# nma111 (Pro-apoptotic serine protease nma111) in Neurospora crassa

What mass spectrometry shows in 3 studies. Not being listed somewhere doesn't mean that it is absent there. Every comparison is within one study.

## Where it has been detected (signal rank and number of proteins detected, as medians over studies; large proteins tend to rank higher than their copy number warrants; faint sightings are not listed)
mycelium  #780 of 3600 (1 study)
cultured cells  #1100 of 3200 (2 studies, 780 to 1400)
conidia  #1300 of 3600 (1 study)